Title: Slc4a11 (Solute carrier family 4 member 11), Mus musculus [A2AJN7]

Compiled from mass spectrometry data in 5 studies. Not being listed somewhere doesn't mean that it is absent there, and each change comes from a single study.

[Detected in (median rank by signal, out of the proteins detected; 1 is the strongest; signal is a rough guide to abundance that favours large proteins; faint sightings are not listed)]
- podocytes: no. 3200 of 7400 (1 study)
- small cell lung cancer cells: no. 2800 of 5700 (1 study)
- Hepa 1-6 cells: no. 4400 of 7800 (1 study)

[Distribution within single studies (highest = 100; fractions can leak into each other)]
- fractions of 4T1 cells: 2800 g pellet 100, large extracellular vesicles 99, motile vesicles 67, small extracellular vesicles 49, down to blebbisomes 43

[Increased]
- 8-cell embryo vs 4-cell embryo — mouse oocytes and preimplantation embryos — quantified only in 8-cell (n=3)

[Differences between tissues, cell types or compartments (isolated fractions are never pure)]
- MoVes vs large EVs — extracellular vesicles from mouse 4T1 breast cancer cells — 1.7× lower (n=3)